# Znf146 (Zinc finger protein OZF) in Mus musculus

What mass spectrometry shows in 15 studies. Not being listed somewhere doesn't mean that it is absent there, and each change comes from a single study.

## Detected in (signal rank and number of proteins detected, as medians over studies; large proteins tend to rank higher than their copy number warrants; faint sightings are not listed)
* E0771 cells  #3500 of 6000 (1 study)
* bone marrow inflammatory monocytes  #3800 of 6700 (1 study)
* hematopoietic progenitor cells  #3900 of 6600 (1 study)
* posterior presomitic mesoderm  #4300 of 7400 (1 study)
* somites  #4500 of 7500 (1 study)
* spinal cord stem cell cultures  #4600 of 7700 (1 study)
* anterior presomitic mesoderm  #4600 of 7500 (1 study)
* Th2 cells  #4600 of 7200 (1 study)
* microglia  #4500 of 7000 (1 study)
* blood progenitor cells  #4900 of 8300 (1 study)
* CD4+ T cells  #4800 of 7200 (2 studies, 4400 to 5200)

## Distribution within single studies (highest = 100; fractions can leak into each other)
* fractions of neural stem cells: nucleus 100, whole 45, cytosol 35

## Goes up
* mouse Hepa1-6 hepatoma cells | 6-AN/Cys@ZIF-8 (24 h) vs untreated | 2.9× (n=4)

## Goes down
* primary B cells from mouse lymph nodes | activated vs naive | 6.8× (n=3)
* CD19+ B cells sorted from lymph nodes of adult C57BL/6 mice | LPS and IL-4 (24 h) vs naive | 2.3× (n=3)
* B cells purified from lymph nodes of adult C57BL/6 mice | anti-CD40 (40 h) vs naive | 9.8× (n=3)
* B cells purified from lymph nodes of adult C57BL/6 mice | anti-CD40 + IL-4 (40 h) vs naive | 7.8× (n=3)
* B cells purified from lymph nodes of adult C57BL/6 mice | anti-IgM (40 h) vs naive | 11× (n=3)
* B cells purified from lymph nodes of adult C57BL/6 mice | anti-IgM + anti-CD40 (40 h) vs naive | 6.7× (n=3); this study has 2 more such comparisons
* membrane fraction of bone marrow cells from INR leukemic mice cultured ex vivo | methyl beta-cyclodextrin (24 h) vs vehicle | 1.8× (n=3)

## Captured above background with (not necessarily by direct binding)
* anti-HA pull-downs from mouse B3 pre-B cells | HA-IKZF1 wild-type pull-down vs control cells pull-down | 11× (n=3)

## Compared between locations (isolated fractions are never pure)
* mouse neural stem cells | nucleus vs whole cell input | 2.2× higher (n=4)
* mouse neural stem cells | nucleus vs cytosol | 2.8× higher (n=4)